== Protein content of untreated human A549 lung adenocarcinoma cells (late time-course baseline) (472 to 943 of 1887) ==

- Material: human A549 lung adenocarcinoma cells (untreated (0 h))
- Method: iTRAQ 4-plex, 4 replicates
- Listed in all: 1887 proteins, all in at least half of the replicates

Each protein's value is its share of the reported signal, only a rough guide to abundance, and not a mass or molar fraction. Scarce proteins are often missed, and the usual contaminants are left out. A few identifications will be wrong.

Rank	Gene name	Protein id	Abundance (%)	Detected in
472	CSRP1	P21291	0.048	4/4
473	KPNA2	P52292	0.048	4/4
474	SERPINH1	P50454	0.048	4/4
475	SF1	Q15637	0.048	4/4
476	COX6B1	P14854	0.048	4/4
477	UBE2L3	P68036	0.048	4/4
478	CCAR2	Q8N163	0.048	4/4
479	COPG1	Q9Y678	0.048	4/4
480	PSMD7	P51665	0.048	4/4
481	RPL27	P61353	0.047	4/4
482	ALDH7A1	P49419	0.047	4/4
483	EIF4G1	Q04637	0.047	4/4
484	TFRC	P02786	0.047	4/4
485	AIMP1	Q12904	0.046	4/4
486	NPC2	P61916	0.046	4/4
487	RPL22	P35268	0.046	4/4
488	EIF5B	O60841	0.046	4/4
489	SCAMP3	O14828	0.046	4/4
490	CD59	P13987	0.046	4/4
491	ATP5PB	P24539	0.046	4/4
492	MCM6	Q14566	0.046	4/4
493	MYBBP1A	Q9BQG0	0.046	4/4
494	TCEA1	P23193	0.046	4/4
495	ACAA2	P42765	0.046	4/4
496	PRDX5	P30044	0.046	4/4
497	ACTR3	P61158	0.046	4/4
498	HUWE1	Q7Z6Z7	0.046	4/4
499	RPS16	P62249	0.046	4/4
500	IPO5	O00410	0.046	4/4
501	MCM5	P33992	0.045	4/4
502	NOP56	O00567	0.045	4/4
503	TUBB3	Q13509	0.045	4/4
504	SUB1	P53999	0.045	4/4
505	SEPTIN2	Q15019	0.045	4/4
506	AHNAK2	Q8IVF2	0.045	4/4
507	EIF2S3/EIF2S3B	P41091	0.045	4/4
508	PTMA	P06454	0.045	4/4
509	RAB11B/RAB11A	Q15907	0.045	4/4
510	HNRNPDL	O14979	0.045	4/4
511	PSMD3	O43242	0.045	4/4
512	EIF3G	O75821	0.044	4/4
513	DDX1	Q92499	0.044	4/4
514	CYRIB	Q9NUQ9	0.044	4/4
515	PRPF8	Q6P2Q9	0.044	4/4
516	RAB2A	P61019	0.044	4/4
517	RAB7A	P51149	0.044	4/4
518	PFDN2	Q9UHV9	0.044	4/4
519	HDGF	P51858	0.044	4/4
520	CNDP2	Q96KP4	0.044	4/4
521	UBE2M	P61081	0.044	4/4
522	SRP68	Q9UHB9	0.044	4/4
523	SLC25A3	Q00325	0.044	4/4
524	IDH2	P48735	0.044	4/4
525	COPB1	P53618	0.044	4/4
526	OLA1	Q9NTK5	0.044	4/4
527	KARS1	Q15046	0.043	4/4
528	CSDE1	O75534	0.043	4/4
529	TOMM70	O94826	0.043	4/4
530	PTMS	P20962	0.043	4/4
531	NUDT21	O43809	0.043	4/4
532	YWHAH	Q04917	0.043	4/4
533	CRYZ	Q08257	0.043	4/4
534	BAZ1B	Q9UIG0	0.043	4/4
535	GSTO1	P78417	0.043	4/4
536	HSP90AB2P	Q58FF8	0.043	4/4
537	PRDX3	P30048	0.043	4/4
538	TBCA	O75347	0.042	4/4
539	BCLAF1	Q9NYF8	0.042	4/4
540	RAP1B/RAP1BL/RAP1A	P61224	0.042	4/4
541	RPL18A	Q02543	0.042	4/4
542	RTN4	Q9NQC3	0.042	4/4
543	RPS15A	P62244	0.042	4/4
544	DYNLL1	P63167	0.042	4/4
545	DDX39B	Q13838	0.042	4/4
546	RPS25	P62851	0.042	4/4
547	RALY	Q9UKM9	0.042	4/4
548	METAP2	P50579	0.042	4/4
549	CDC37	Q16543	0.042	4/4
550	ACTR2	P61160	0.041	4/4
551	EIF4G2	P78344	0.041	4/4
552	NOP58	Q9Y2X3	0.041	4/4
553	API5	Q9BZZ5	0.041	4/4
554	SOD1	P00441	0.041	4/4
555	SERPINB1	P30740	0.041	4/4
556	RPL13A	P40429	0.041	4/4
557	VDAC3	Q9Y277	0.041	4/4
558	H1-0	P07305	0.04	4/4
559	HMGCS1	Q01581	0.04	4/4
560	SART1	O43290	0.04	4/4
561	PPP2CA	P67775	0.04	4/4
562	CNBP	P62633	0.04	4/4
563	S100A13	Q99584	0.04	4/4
564	PSME3	P61289	0.04	4/4
565	COPA	P53621	0.04	4/4
566	VAPA	Q9P0L0	0.04	4/4
567	CTSD	P07339	0.039	4/4
568	SH3BGRL3	Q9H299	0.039	4/4
569	SDHA	P31040	0.039	4/4
570	RPL37A/RPL37AP8	P61513	0.039	4/4
571	CAPN2	P17655	0.039	4/4
572	FH	P07954	0.039	4/4
573	SNRPA1	P09661	0.039	4/4
574	EIF6	P56537	0.039	4/4
575	RPL9	Q5IFJ7	0.039	4/4
576	FLOT2	Q14254	0.038	4/4
577	NASP	P49321	0.038	4/4
578	IARS2	Q9NSE4	0.038	4/4
579	RPL24	P83731	0.038	4/4
580	SRRT	Q9BXP5	0.038	4/4
581	NUCKS1	Q9H1E3	0.038	4/4
582	NUCB1	Q02818	0.038	4/4
583	PDAP1	Q13442	0.038	4/4
584	PSMD1	Q99460	0.038	4/4
585	PSIP1	O75475	0.038	4/4
586	RPS20	P60866	0.038	4/4
587	MCM4	P33991	0.038	4/4
588	HMGB3	O15347	0.037	4/4
589	ARHGDIA	P52565	0.037	4/4
590	MGST1	P10620	0.037	4/4
591	TOP1	P11387	0.037	4/4
592	SNX3	O60493	0.037	4/4
593	PTGR1	Q14914	0.037	4/4
594	HPGD	P15428	0.037	4/4
595	EIF5	P55010	0.037	4/4
596	SFXN1	Q9H9B4	0.037	4/4
597	IPO7	O95373	0.037	4/4
598	ANXA11	P50995	0.036	4/4
599	RRS1	Q15050	0.036	4/4
600	IGF2BP1	Q9NZI8	0.036	4/4
601	NIT2	Q9NQR4	0.036	4/4
602	PRDX6	P30041	0.036	4/4
603	RAE1	P78406	0.036	4/4
604	PRMT1	Q99873	0.036	4/4
605	CUL4B	Q13620	0.036	4/4
606	MTCH2	Q9Y6C9	0.036	4/4
607	PSMD9	O00233	0.036	4/4
608	LACTB2	Q53H82	0.036	4/4
609	SHARPIN	Q9H0F6	0.036	4/4
610	TMED10	P49755	0.035	4/4
611	SCRN1	Q12765	0.035	4/4
612	ADSS2	P30520	0.035	4/4
613	RBBP7	Q16576	0.035	4/4
614	COX7C	P15954	0.035	4/4
615	PSMA6	P60900	0.035	4/4
616	TRIM16	O95361	0.035	4/4
617	SNRPB2	P08579	0.035	4/4
618	PDXK	O00764	0.035	4/4
619	RANBP2	P49792	0.035	4/4
620	POR	P16435	0.035	4/4
621	COX5A	P20674	0.035	4/4
622	ALDH9A1	P49189	0.035	4/4
623	CAD	P27708	0.035	4/4
624	EIF1AX/EIF1AY	P47813	0.035	4/4
625	RPL36A	P83881	0.034	4/4
626	YBX1	P67809	0.034	4/4
627	PAFAH1B3	Q15102	0.034	4/4
628	REEP5	Q00765	0.034	4/4
629	PRPF19	Q9UMS4	0.034	4/4
630	CD151	P48509	0.034	4/4
631	BSG	P35613	0.034	4/4
632	PLOD2	O00469	0.033	4/4
633	EHD1	Q9H4M9	0.033	4/4
634	DLST	P36957	0.033	4/4
635	TUBA1C	Q9BQE3	0.033	4/4
636	ATOX1	O00244	0.033	4/4
637	PPA1	Q15181	0.033	4/4
638	SNRPD2	P62316	0.033	4/4
639	SARNP	P82979	0.033	4/4
640	PSMC3	P17980	0.033	4/4
641	FDPS	P14324	0.033	4/4
642	LAP3	P28838	0.033	4/4
643	RPS27	P42677	0.033	4/4
644	IARS1	P41252	0.033	4/4
645	AK2	P54819	0.033	4/4
646	ATP5F1D	P30049	0.033	4/4
647	RTCB	Q9Y3I0	0.033	4/4
648	EDF1	O60869	0.032	4/4
649	OTUB1	Q96FW1	0.032	4/4
650	HSDL2	Q6YN16	0.032	4/4
651	HSD17B4	P51659	0.032	4/4
652	RANGAP1	P46060	0.032	4/4
653	ANXA7	P20073	0.032	4/4
654	UGP2	Q16851	0.032	4/4
655	SLC7A5	Q01650	0.032	4/4
656	THRAP3	Q9Y2W1	0.032	4/4
657	NAP1L4	Q99733	0.032	4/4
658	RPL29	P47914	0.032	4/4
659	PFDN5	Q99471	0.032	4/4
660	DNAJB1	P25685	0.032	4/4
661	NSF	P46459	0.032	4/4
662	UBA2	Q9UBT2	0.032	4/4
663	TFAM	Q00059	0.032	4/4
664	RHOG	P84095	0.032	4/4
665	PSMB5	P28074	0.032	4/4
666	FDXR	P22570	0.032	4/4
667	TPD52	P55327	0.032	4/4
668	RAB5C	P51148	0.032	4/4
669	ERH	P84090	0.032	4/4
670	PSMB6	P28072	0.031	4/4
671	LACTB	P83111	0.031	4/4
672	U2AF1/U2AF1L4	Q01081	0.031	4/4
673	XPO1	O14980	0.031	4/4
674	ALYREF	Q86V81	0.031	4/4
675	SAE1	Q9UBE0	0.031	4/4
676	PGM1	P36871	0.031	4/4
677	PSMA2	P25787	0.031	4/4
678	BANF1	O75531	0.031	4/4
679	BZW1	Q7L1Q6	0.031	4/4
680	HADHB	P55084	0.031	4/4
681	GLG1	Q92896	0.031	4/4
682	PAFAH1B2	P68402	0.031	4/4
683	HYOU1	Q9Y4L1	0.031	4/4
684	GNAI1	P63096	0.031	4/4
685	TMOD3	Q9NYL9	0.031	4/4
686	SRP9	P49458	0.031	4/4
687	PAFAH1B1	P43034	0.031	4/4
688	PITRM1	Q5JRX3	0.031	4/4
689	M6PR	P20645	0.03	4/4
690	HNRNPH3	P31942	0.03	4/4
691	DBN1	Q16643	0.03	4/4
692	DPYSL3	Q14195	0.03	4/4
693	CRIP1	P50238	0.03	4/4
694	SH3KBP1	Q96B97	0.03	4/4
695	SRSF9	Q13242	0.03	4/4
696	GCLM	P48507	0.03	4/4
697	RPS21	P63220	0.03	4/4
698	TJP1	Q07157	0.03	4/4
699	EFHD2	Q96C19	0.03	4/4
700	SRI	P30626	0.03	4/4
701	RPL10	P27635	0.03	4/4
702	STRAP	Q9Y3F4	0.03	4/4
703	HPRT1	P00492	0.03	4/4
704	HSD17B10	Q99714	0.03	4/4
705	CIAPIN1	Q6FI81	0.029	4/4
706	UQCRH	P07919	0.029	4/4
707	HNRNPUL2	Q1KMD3	0.029	4/4
708	VARS1	P26640	0.029	4/4
709	CPSF6	Q16630	0.029	4/4
710	DBNL	Q9UJU6	0.029	4/4
711	SUCLG1	P53597	0.029	4/4
712	AKAP12	Q02952	0.029	4/4
713	NCEH1	Q6PIU2	0.029	4/4
714	ERP29	P30040	0.029	4/4
715	PAN2	Q504Q3	0.029	4/4
716	NOP2	P46087	0.029	4/4
717	STAT1	P42224	0.029	4/4
718	RPS28	P62857	0.029	4/4
719	MTDH	Q86UE4	0.029	4/4
720	PCNP	Q8WW12	0.029	4/4
721	HTRA1	Q92743	0.029	4/4
722	MANF	P55145	0.029	4/4
723	ACTR1A/ACTR1B	P61163	0.028	4/4
724	RPN2	P04844	0.028	4/4
725	DDB1	Q16531	0.028	4/4
726	TXNDC17	Q9BRA2	0.028	4/4
727	PRPF40A	O75400	0.028	4/4
728	CBX3	Q13185	0.028	4/4
729	ARPP19	P56211	0.028	4/4
730	NAPA	P54920	0.028	4/4
731	CSTB	P04080	0.028	4/4
732	TMX1	Q9H3N1	0.028	4/4
733	PSMD13	Q9UNM6	0.028	4/4
734	SRP14	P37108	0.028	4/4
735	MYO1C	O00159	0.028	4/4
736	PRDX4	Q13162	0.028	4/4
737	STAU1	O95793	0.028	4/4
738	SRSF2	Q01130	0.028	4/4
739	CSNK2A1/CSNK2A3	P68400	0.028	4/4
740	HARS1	P12081	0.028	4/4
741	DBI	P07108	0.028	4/4
742	GALNT2	Q10471	0.027	4/4
743	HINT2	Q9BX68	0.027	4/4
744	PSMA5	P28066	0.027	4/4
745	ARHGEF1	Q92888	0.027	4/4
746	ATP5MG	O75964	0.027	4/4
747	ESYT1	Q9BSJ8	0.027	4/4
748	DHCR7	Q9UBM7	0.027	4/4
749	PSMA7	O14818	0.027	4/4
750	ESD	P10768	0.027	4/4
751	TRA2B	P62995	0.027	4/4
752	RBM39	Q14498	0.027	4/4
753	CNP	P09543	0.027	4/4
754	AP2M1	Q96CW1	0.026	4/4
755	CNPY2	Q9Y2B0	0.026	4/4
756	CHMP4B	Q9H444	0.026	4/4
757	SAP18	O00422	0.026	3/4
758	EIF1	P41567	0.026	4/4
759	NARS1	O43776	0.026	4/4
760	RPL30	P62888	0.026	4/4
761	CYC1	P08574	0.026	4/4
762	CPSF7	Q8N684	0.026	4/4
763	CS	O75390	0.026	4/4
764	DCTN1	Q14203	0.026	4/4
765	EPB41L2	O43491	0.026	4/4
766	COPB2	P35606	0.026	4/4
767	EML4	Q9HC35	0.025	4/4
768	ELOB	Q15370	0.025	4/4
769	RAB39A	Q14964	0.025	4/4
770	TLN2	Q9Y4G6	0.025	4/4
771	RNPEP	Q9H4A4	0.025	4/4
772	AGPS	O00116	0.025	4/4
773	WARS1	P23381	0.025	4/4
774	CBX5	P45973	0.025	4/4
775	APRT	P07741	0.025	4/4
776	RAI14	Q9P0K7	0.025	4/4
777	QARS1	P47897	0.025	4/4
778	GRHPR	Q9UBQ7	0.025	4/4
779	CD9	P21926	0.025	4/4
780	PABPC4	Q13310	0.025	4/4
781	BAG2	O95816	0.025	4/4
782	TUBA4A	P68366	0.025	4/4
783	PPIF	P30405	0.025	3/4
784	SH3BGRL	O75368	0.024	4/4
785	ZNF638	Q14966	0.024	4/4
786	FKBP9	O95302	0.024	4/4
787	TXNL1	O43396	0.024	4/4
788	PPM1G	O15355	0.024	4/4
789	DARS1	P14868	0.024	4/4
790	NEDD8	Q15843	0.024	4/4
791	DDX19A/DDX19B	Q9NUU7	0.024	4/4
792	AP2A2	O94973	0.024	4/4
793	ACO2	Q99798	0.024	4/4
794	ADH5	P11766	0.024	4/4
795	CTPS1	P17812	0.024	4/4
796	NDUFS3	O75489	0.023	4/4
797	G3BP2	Q9UN86	0.023	4/4
798	EMD	P50402	0.023	4/4
799	NDUFS1	P28331	0.023	4/4
800	TOP2A	P11388	0.023	4/4
801	ATP2B1	P20020	0.023	4/4
802	XRN2	Q9H0D6	0.023	4/4
803	DCTN2	Q13561	0.023	4/4
804	ATAD3A/ATAD3B	Q9NVI7	0.023	4/4
805	GNG12	Q9UBI6	0.023	4/4
806	ADAR	P55265	0.023	4/4
807	PPP1R12A	O14974	0.023	4/4
808	DDX46	Q7L014	0.023	4/4
809	FDFT1	P37268	0.023	4/4
810	TP53I3	Q53FA7	0.023	4/4
811	SNX1	Q13596	0.023	4/4
812	UBE2D2/UBE2D3	P62837	0.023	4/4
813	ACSL3	O95573	0.023	4/4
814	IDH3A	P50213	0.023	4/4
815	JPT1	Q9UK76	0.022	4/4
816	GRSF1	Q12849	0.022	4/4
817	PSMD6	Q15008	0.022	4/4
818	BCAM	P50895	0.022	4/4
819	HEBP1	Q9NRV9	0.022	4/4
820	PEPD	P12955	0.022	4/4
821	ARPC4	P59998	0.022	4/4
822	SNRPG/SNRPGP15	P62308	0.022	4/4
823	VAT1	Q99536	0.022	4/4
824	COX4I1	P13073	0.022	4/4
825	HSPA1L	P34931	0.022	4/4
826	PAK2	Q13177	0.022	4/4
827	NIBAN2	Q96TA1	0.022	4/4
828	PSMB7	Q99436	0.022	4/4
829	ALDH2	P05091	0.022	4/4
830	PSMD4	P55036	0.022	4/4
831	RRP12	Q5JTH9	0.022	4/4
832	LSM14A	Q8ND56	0.022	4/4
833	TMED9	Q9BVK6	0.022	4/4
834	UQCRFS1/UQCRFS1P1	P47985	0.022	4/4
835	INF2	Q27J81	0.022	4/4
836	RPL38	P63173	0.021	4/4
837	HMGN2	P05204	0.021	3/4
838	MARCKS	P29966	0.021	4/4
839	SLIRP	Q9GZT3	0.021	4/4
840	IDI1	Q13907	0.021	4/4
841	KPNA4	O00629	0.021	4/4
842	GSS	P48637	0.021	4/4
843	MCM3	P25205	0.021	4/4
844	MAP2K2	P36507	0.021	4/4
845	EEF1A2	Q05639	0.021	4/4
846	LMCD1	Q9NZU5	0.021	4/4
847	SRSF4	Q08170	0.021	4/4
848	ATXN2L	Q8WWM7	0.021	4/4
849	SPCS2	Q15005	0.021	4/4
850	RPL36AL	Q969Q0	0.021	4/4
851	TNS3	Q68CZ2	0.021	4/4
852	CAT	P04040	0.021	4/4
853	ANP32E	Q9BTT0	0.021	4/4
854	CMPK1	P30085	0.021	4/4
855	NDUFS6	O75380	0.021	4/4
856	CYCS	P99999	0.021	4/4
857	PEA15	Q15121	0.021	4/4
858	PES1	O00541	0.021	4/4
859	CAPN1	P07384	0.02	4/4
860	ARL6IP1	Q15041	0.02	4/4
861	ITGB5	P18084	0.02	4/4
862	TARDBP	Q13148	0.02	4/4
863	CTSB	P07858	0.02	4/4
864	RPL32	P62910	0.02	4/4
865	EHD2	Q9NZN4	0.02	4/4
866	MNS1/TOP1MT	Q8NEH6	0.02	3/4
867	SQSTM1	Q13501	0.02	4/4
868	H1-10	Q92522	0.02	4/4
869	SERPINE1	P05121	0.02	4/4
870	SLC1A5	Q15758	0.02	4/4
871	EPHX1	P07099	0.02	4/4
872	ATP5IF1	Q9UII2	0.02	4/4
873	LUC7L3	O95232	0.02	4/4
874	DEK	P35659	0.02	4/4
875	PFDN6	O15212	0.019	4/4
876	DDX6	P26196	0.019	4/4
877	HACD3	Q9P035	0.019	4/4
878	PSMB3	P49720	0.019	4/4
879	UQCRB	P14927	0.019	4/4
880	COX5B	P10606	0.019	4/4
881	DPY30	Q9C005	0.019	4/4
882	NLN	Q9BYT8	0.019	4/4
883	PICALM	Q13492	0.019	4/4
884	ETF1	P62495	0.019	4/4
885	H1-4	P10412	0.019	4/4
886	DHX15	O43143	0.019	4/4
887	GRN	P28799	0.019	4/4
888	LETM1	O95202	0.019	4/4
889	ALDH18A1	P54886	0.019	4/4
890	SSBP1	Q04837	0.019	4/4
891	DNM1L	O00429	0.019	4/4
892	TRMT112	Q9UI30	0.019	4/4
893	UBAP2L	Q14157	0.019	4/4
894	NSUN2	Q08J23	0.019	4/4
895	RECQL	P46063	0.019	4/4
896	TMEM109	Q9BVC6	0.019	4/4
897	RRM1	P23921	0.019	4/4
898	DARS2	Q6PI48	0.019	4/4
899	EIF3D	O15371	0.018	4/4
900	CSTF2	P33240	0.018	4/4
901	ITGA2	P17301	0.018	4/4
902	ARHGAP1	Q07960	0.018	4/4
903	DNAJC9	Q8WXX5	0.018	4/4
904	CLU	P10909	0.018	4/4
905	ARPC5	O15511	0.018	4/4
906	LAMB1	P07942	0.018	4/4
907	ME1	P48163	0.018	4/4
908	PTBP3	O95758	0.018	4/4
909	EGFR	P00533	0.018	4/4
910	ARPC2	O15144	0.018	4/4
911	CLINT1	Q14677	0.018	4/4
912	ACOT7	O00154	0.018	4/4
913	U2AF2	P26368	0.018	4/4
914	CLUH	O75153	0.018	4/4
915	BOLA2	Q9H3K6	0.018	4/4
916	STAT3	P40763	0.018	4/4
917	AK3	Q9UIJ7	0.018	4/4
918	TFG	Q92734	0.018	4/4
919	PGRMC1	O00264	0.018	4/4
920	MBOAT7	Q96N66	0.018	4/4
921	RCC1	P18754	0.018	4/4
922	SEC22B	O75396	0.018	4/4
923	MYDGF	Q969H8	0.018	4/4
924	ATP5PF	P18859	0.018	4/4
925	DDT/DDTL	P30046	0.018	4/4
926	GTF2I	P78347	0.018	4/4
927	USO1	O60763	0.018	4/4
928	RCC2	Q9P258	0.018	4/4
929	SRP72	O76094	0.018	4/4
930	PFDN4	Q9NQP4	0.018	4/4
931	USP14	P54578	0.018	4/4
932	DAZAP1	Q96EP5	0.018	4/4
933	GNB2/GNB4	P62879	0.018	4/4
934	PLP2	Q04941	0.018	4/4
935	ACAT2	Q9BWD1	0.018	4/4
936	ATL3	Q6DD88	0.018	4/4
937	RAB14	P61106	0.017	4/4
938	VAPB	O95292	0.017	4/4
939	MYO1B	O43795	0.017	4/4
940	CDK1	P06493	0.017	4/4
941	ELOC	Q15369	0.017	4/4
942	CCAR1	Q8IX12	0.017	4/4
943	TSG101	Q99816	0.017	4/4